Plasmodium falciparum MAL13P1.147 (Uncharacterized protein MAL13P1.147)

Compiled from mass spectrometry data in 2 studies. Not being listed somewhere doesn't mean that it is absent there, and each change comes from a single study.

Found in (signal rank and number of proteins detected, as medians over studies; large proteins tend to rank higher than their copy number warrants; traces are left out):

- stage V gametocytes: no. 920 of 2300 (1 study)

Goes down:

- DPL deletion vs wild type, day 9 [Plasmodium falciparum IGP2 gametocytes in cultured human red blood cells]: 6.3× (n=4)
- DPL deletion vs wild type, day 12 [Plasmodium falciparum IGP2 gametocytes in cultured human red blood cells]: 6.1× (n=4)